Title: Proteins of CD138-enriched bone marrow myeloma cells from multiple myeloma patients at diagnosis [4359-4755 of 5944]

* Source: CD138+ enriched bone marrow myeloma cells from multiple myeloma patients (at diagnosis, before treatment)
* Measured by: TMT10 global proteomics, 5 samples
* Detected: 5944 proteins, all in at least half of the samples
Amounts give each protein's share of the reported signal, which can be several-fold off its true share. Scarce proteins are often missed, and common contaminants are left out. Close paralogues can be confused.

Rank	Gene name	Accession	Amount (ppm)
4359	NSL1	Q96IY1	29
4360	PALD1	Q9ULE6	29
4361	TMLHE	Q9NVH6	29
4362	XIAP	P98170	29
4363	PRKAR2B	P31323	29
4364	HELB	Q8NG08	29
4365	PRIM1	P49642	29
4366	RHBDF2	Q6PJF5	29
4367	SPTLC2	O15270	29
4368	FBXO11	Q86XK2	29
4369	MSL2	Q9HCI7	29
4370	PSME4	Q14997	29
4371	TREML1	Q86YW5	29
4372	UBXN6	Q9BZV1	29
4373	GPR180	Q86V85	29
4374	ARMH3	Q5T2E6	29
4375	AGAP2	Q99490	29
4376	CASC3	O15234	29
4377	CEP85L	Q5SZL2	29
4378	MAP3K1	Q13233	29
4379	PLCG1	P19174	29
4380	DCTPP1	Q9H773	29
4381	KIAA0930	Q6ICG6	29
4382	GNB4	Q9HAV0	29
4383	PIP4K2C	Q8TBX8	29
4384	TYK2	P29597	29
4385	REPIN1	Q9BWE0	29
4386	WDR24	Q96S15	29
4387	FCHO2	Q0JRZ9	29
4388	TSR3	Q9UJK0	29
4389	ATF7IP	Q6VMQ6	29
4390	GATC	O43716	29
4391	KCMF1	Q9P0J7	29
4392	CRYZL1	O95825	29
4393	CHD1	O14646	29
4394	GSTCD	Q8NEC7	29
4395	MTERF4	Q7Z6M4	29
4396	EMC4	Q5J8M3	29
4397	RIDA	P52758	29
4398	RNF123	Q5XPI4	29
4399	ATP6AP2	O75787	29
4400	HYPK	Q9NX55	28
4401	SGPL1	O95470	28
4402	CHML	P26374	28
4403	DCUN1D5	Q9BTE7	28
4404	CD99L2	Q8TCZ2	28
4405	SPC24	Q8NBT2	28
4406	PDXP	Q96GD0	28
4407	RAB11FIP1	Q6WKZ4	28
4408	PIGK	Q92643	28
4409	MON1B	Q7L1V2	28
4410	RPS6KB1	P23443	28
4411	MRPL40	Q9NQ50	28
4412	RACGAP1	Q9H0H5	28
4413	HMCES	Q96FZ2	28
4414	PNISR	Q8TF01	28
4415	NSUN6	Q8TEA1	28
4416	ING1	Q9UK53	28
4417	FAM120B	Q96EK7	28
4418	CCNDBP1/HDDC3	O95273	28
4419	ZNRD2	O60232	28
4420	TRAPPC6A	O75865	28
4421	IPO13	O94829	28
4422	TATDN3	Q17R31	28
4423	TENT4B/TENT4A	Q8NDF8	28
4424	ARRB2	P32121	28
4425	POFUT1	Q9H488	28
4426	MED22	Q15528	28
4427	CPSF4	O95639	28
4428	ZC3H6	P61129	28
4429	GTF3C5	Q9Y5Q8	28
4430	VIPAS39	Q9H9C1	28
4431	ZFYVE1	Q9HBF4	28
4432	RNF220	Q5VTB9	28
4433	GNPNAT1	Q96EK6	28
4434	TRAF6	Q9Y4K3	28
4435	RB1CC1	Q8TDY2	28
4436	GDPD1	Q8N9F7	28
4437	AKNA	Q7Z591	28
4438	UTP18	Q9Y5J1	28
4439	SMAD5/SMAD1	Q99717	28
4440	SECISBP2L	Q93073	28
4441	PEX3	P56589	28
4442	TEX264	Q9Y6I9	28
4443	CLCN3	P51790	28
4444	GID8	Q9NWU2	28
4445	SLC38A1	Q9H2H9	28
4446	SELENOM	Q8WWX9	28
4447	MRPS31	Q92665	28
4448	METTL1	Q9UBP6	28
4449	C19orf25	Q9UFG5	28
4450	IL6ST	P40189	28
4451	SFXN3	Q9BWM7	28
4452	MSI2/MSI1	Q96DH6	28
4453	FIG4	Q92562	28
4454	CHMP6	Q96FZ7	28
4455	RABEPK	Q7Z6M1	27
4456	MOCS2	O96033	27
4457	DCTN5	Q9BTE1	27
4458	TGFB1I1	O43294	27
4459	RPUSD2	Q8IZ73	27
4460	CCDC71L	Q8N9Z2	27
4461	U2AF2	K7ENG2	27
4462	GTF2A1	P52655	27
4463	GPRIN3	Q6ZVF9	27
4464	SECISBP2	Q96T21	27
4465	XPC	Q01831	27
4466	TRIM5	Q9C035	27
4467	PRG3	Q9Y2Y8	27
4468	DR1	Q01658	27
4469	ANKRD54	Q6NXT1	27
4470	SP2	Q02086	27
4471	SMAD2	Q15796	27
4472	RAB24	Q969Q5	27
4473	GGA2	Q9UJY4	27
4474	FZD10	F5H450	27
4475	RPS6KC1	Q96S38	27
4476	HLA-DRB1	P01911	27
4477	UHRF1	Q96T88	27
4478	CHTOP	Q9Y3Y2	27
4479	MARS2	Q96GW9	27
4480	TEX2	Q8IWB9	27
4481	GFOD1	Q9NXC2	27
4482	MAN2B2	Q9Y2E5	27
4483	SCLY	Q96I15	27
4484	KCTD5	Q9NXV2	27
4485	RILP	Q96NA2	27
4486	STK11IP	Q8N1F8	27
4487	PHRF1	Q9P1Y6	27
4488	LYRM4	Q9HD34	27
4489	SNX17	Q15036	27
4490	KIDINS220	Q9ULH0	27
4491	SNRPD3	P62318	27
4492	PIP4P1	Q86T03	27
4493	ALDH1L1	O75891	27
4494	CFAP298	P57076	27
4495	ANAPC1	Q9H1A4	27
4496	ALKBH7	Q9BT30	27
4497	CHEK1	O14757	27
4498	MYO5B	Q9ULV0	27
4499	RIN3	Q8TB24	27
4500	PTRH1	Q86Y79	27
4501	UIMC1	Q96RL1	27
4502	RYR1	P21817	27
4503	LPP	Q93052	26
4504	MYD88	Q99836	26
4505	EXOSC5	Q9NQT4	26
4506	MIB1	Q86YT6	26
4507	EIF2AK3	Q9NZJ5	26
4508	NSMCE2	Q96MF7	26
4509	CHAF1B	Q13112	26
4510	MED6	O75586	26
4511	INTS10	Q9NVR2	26
4512	BORCS7	Q96B45	26
4513	SPARC	P09486	26
4514	PACSIN1	Q9BY11	26
4515	DCAKD	Q8WVC6	26
4516	CRP	P02741	26
4517	BCCIP	Q9P287	26
4518	PRIM2	P49643	26
4519	PPFIA1/PPFIA3	Q13136	26
4520	CFH/CFHR1/CFHR2	P08603	26
4521	DLGAP5	Q15398	26
4522	C1QB	P02746	26
4523	YRDC	Q86U90	26
4524	PHKA2	P46019	26
4525	RAB39B	Q96DA2	26
4526	ARSB	P15848	26
4527	GNG12	Q9UBI6	26
4528	AP2S1	P53680	26
4529	CDK13	Q14004	26
4530	DGKZ	Q13574	26
4531	SAMD1	Q6SPF0	26
4532	IGHG4	P01861	26
4533	TMEM256	Q8N2U0	26
4534	BAG5	Q9UL15	26
4535	TRMU	O75648	26
4536	PLGRKT	Q9HBL7	26
4537	RIOK2	Q9BVS4	26
4538	ACACA/ACACB	Q13085	26
4539	HRG	P04196	26
4540	AP1S2	P56377	26
4541	NCAPH2	Q6IBW4	26
4542	MAX	P61244	26
4543	TDRD7	Q8NHU6	26
4544	HCFC2	Q9Y5Z7	26
4545	APOB	P04114	26
4546	ECE1	P42892	26
4547	TRIT1	Q9H3H1	26
4548	ZBTB14	O43829	26
4549	TM7SF3	Q9NS93	26
4550	HDAC4	P56524	26
4551	MRC1	P22897	26
4552	PHLDB1	Q86UU1	26
4553	INTS12	Q96CB8	26
4554	ZNF276	Q8N554	26
4555	ITGAV	P06756	26
4556	CRKL	P46109	26
4557	ZNRF2	Q8NHG8	26
4558	ANO6	Q4KMQ2	26
4559	ZFAND5	O76080	26
4560	HPSE	Q9Y251	25
4561	SMC5	Q8IY18	25
4562	RPAP1	Q9BWH6	25
4563	RPP40	O75818	25
4564	GTF2H4	Q92759	25
4565	KIF4A/KIF4B/KIF6	O95239	25
4566	TELO2	Q9Y4R8	25
4567	RABL2B/RABL2A	Q9UNT1	25
4568	PFN2	P35080	25
4569	RCC1L	Q96I51	25
4570	MIEN1	Q9BRT3	25
4571	EMSY	Q7Z589	25
4572	ABCB7	O75027	25
4573	IFIT1/IFIT1B	P09914	25
4574	ENOSF1	Q7L5Y1	25
4575	KNSTRN	Q9Y448	25
4576	ZFC3H1	O60293	25
4577	CEBPB	P17676	25
4578	SZT2	Q5T011	25
4579	YOD1	Q5VVQ6	25
4580	MARF1	Q9Y4F3	25
4581	TMEM11	P17152	25
4582	LPCAT4	Q643R3	25
4583	CD36	P16671	25
4584	INTS6/INTS6L	Q9UL03	25
4585	ZFYVE26	Q68DK2	25
4586	FDX1	P10109	25
4587	TSC22D3	Q99576	25
4588	GANC	Q8TET4	25
4589	HLA-F	P30511	25
4590	CD5L	O43866	25
4591	USP34	Q70CQ2	25
4592	NACC1/NACC2	Q96RE7	25
4593	RHOC	P08134	25
4594	MPIG6B	O95866	25
4595	CTSH	P09668	25
4596	NXT2/NXT1	Q9NPJ8	25
4597	TOP3B	O95985	25
4598	MKRN2	Q9H000	25
4599	POLR3B	Q9NW08	25
4600	MME	P08473	25
4601	SNRPD1	P62314	25
4602	STMN2	Q93045	25
4603	EI24	O14681	25
4604	LRMDA	Q9H2I8	25
4605	ABL2	P42684	25
4606	TMED1	Q13445	25
4607	BCL2	P10415	25
4608	PPP1R3D	O95685	25
4609	FAM118B	Q9BPY3	25
4610	CGAS	Q8N884	25
4611	ZFYVE16	Q7Z3T8	25
4612	TBC1D2B	Q9UPU7	24
4613	HABP2	Q14520	24
4614	C5AR1	P21730	24
4615	SHOC2	Q9UQ13	24
4616	MTMR3/MTMR4	Q13615	24
4617	SLC38A5	Q8WUX1	24
4618	MAP7D3	Q8IWC1	24
4619	FSIP2	Q5CZC0	24
4620	TMEM131	Q92545	24
4621	POLR1F	Q3B726	24
4622	LSM12	Q3MHD2	24
4623	PCBD1	P61457	24
4624	TTI1	O43156	24
4625	TRAF2	Q12933	24
4626	FHL3	Q13643	24
4627	PDCL	Q13371	24
4628	ATPAF1	Q5TC12	24
4629	PDLIM7	Q9NR12	24
4630	CYB5B	O43169	24
4631	LIMD2	Q9BT23	24
4632	SCAF4	O95104	24
4633	NEPRO	Q6NW34	24
4634	DNAJC25	Q9H1X3	24
4635	USP3	Q9Y6I4	24
4636	RBMX2	Q9Y388	24
4637	SLC4A2/SLC4A3	P04920	24
4638	C11orf54	Q9H0W9	24
4639	SZRD1	Q7Z422	24
4640	PFKFB3	Q16875	24
4641	EYA3	Q99504	24
4642	PPIL3	Q9H2H8	24
4643	NDC1	Q9BTX1	24
4644	VPS41	P49754	24
4645	MOCS3	O95396	24
4646	PPHLN1	Q8NEY8	24
4647	CEP120	Q8N960	24
4648	KIF3A	Q9Y496	24
4649	ARPIN/AP3S2	Q7Z6K5	24
4650	TRMT61A	Q96FX7	24
4651	WDFY4	Q6ZS81	24
4652	SEPTIN10	Q9P0V9	24
4653	DENND1A	Q8TEH3	24
4654	TRAM1	Q15629	24
4655	CEP131	Q9UPN4	24
4656	TTC33	Q6PID6	24
4657	POLK	Q9UBT6	24
4658	SURF2	Q15527	24
4659	RAB30	Q15771	24
4660	MBD4	O95243	24
4661	PIP5K1C	O60331	24
4662	DPCD	Q9BVM2	24
4663	AAMP	Q13685	24
4664	IGLL5/IGLC1	B9A064	24
4665	RP9	Q8TA86	24
4666	SLPI	P03973	24
4667	LARP1B	Q659C4	24
4668	RSAD1	Q9HA92	24
4669	DPM3	Q9P2X0	24
4670	RETREG3	Q86VR2	24
4671	FAM76B	Q5HYJ3	24
4672	PMS2	P54278	24
4673	CEP41	Q9BYV8	24
4674	ALDH3B1/ALDH3B2	P43353	24
4675	EMC8	O43402	24
4676	RRAGD/RRAGC	Q9NQL2	24
4677	LUZP1	Q86V48	24
4678	NUBP1	P53384	23
4679	EMG1	Q92979	23
4680	METAP1D	Q6UB28	23
4681	CARD11	Q9BXL7	23
4682	ARL6IP6	Q8N6S5	23
4683	TRMT61B	Q9BVS5	23
4684	CHKB	Q9Y259	23
4685	CCZ1/CCZ1B	P86791	23
4686	GPN1	Q9HCN4	23
4687	PSMF1	Q92530	23
4688	MCEMP1	Q8IX19	23
4689	OTULIN	Q96BN8	23
4690	ZNF609	O15014	23
4691	FXN	Q16595	23
4692	WDR46	O15213	23
4693	DENND5B	Q6ZUT9	23
4694	CBLL1	Q75N03	23
4695	EFR3A	Q14156	23
4696	LUC7L	Q9NQ29	23
4697	ATR	Q13535	23
4698	KAT7	O95251	23
4699	BLTP2	Q14667	23
4700	FAM114A1	Q8IWE2	23
4701	COMMD1	Q8N668	23
4702	KIAA1143	Q96AT1	23
4703	DEFA4	P12838	23
4704	MICU2	Q8IYU8	23
4705	CEBPA	P49715	23
4706	BUD13	Q9BRD0	23
4707	POLR1G	O15446	23
4708	LAMTOR1	Q6IAA8	23
4709	GAS6	Q14393	23
4710	CLASRP	Q8N2M8	23
4711	POLD2	P49005	23
4712	TYW1B/TYW1	Q6NUM6	23
4713	STK3	Q13188	23
4714	DHX40	Q8IX18	23
4715	SNRPC	P09234	23
4716	ETNK1	Q9HBU6	23
4717	INO80B	Q9C086	23
4718	FMNL2/FMNL3	Q96PY5	23
4719	PAK4	O96013	23
4720	BLZF1	Q9H2G9	23
4721	UNC119B/UNC119	A6NIH7	23
4722	P2RX4	Q99571	23
4723	ZC3HAV1L	Q96H79	23
4724	PTPRE/PTPRA	P23469	23
4725	PLEKHF1	Q96S99	23
4726	SCFD2	Q8WU76	23
4727	ATG101	Q9BSB4	23
4728	SELENOO	Q9BVL4	23
4729	MALSU1	Q96EH3	23
4730	CDK2AP1/CDK2AP2	O14519	23
4731	IBTK	Q9P2D0	23
4732	BAK1	Q16611	23
4733	RUNX1	Q01196	22
4734	PLXNC1/PLXND1	O60486	22
4735	TNFAIP8L2	Q6P589	22
4736	ALG6	Q9Y672	22
4737	AIDA	Q96BJ3	22
4738	NPC1	O15118	22
4739	ASH1L	Q9NR48	22
4740	MAST3/MAST2	O60307	22
4741	RIPK3	Q9Y572	22
4742	LSM2	Q9Y333	22
4743	TEP1	Q99973	22
4744	UBR2	Q8IWV8	22
4745	UBASH3B	Q8TF42	22
4746	MMTAG2	Q9BU76	22
4747	NEMP1	O14524	22
4748	S100A13	Q99584	22
4749	MLF2	Q15773	22
4750	PIP4P2	Q8N4L2	22
4751	POFUT2	Q9Y2G5	22
4752	DPH1	Q9BZG8	22
4753	PTX3	P26022	22
4754	SNX8	Q9Y5X2	22
4755	RAD54L2	Q9Y4B4	22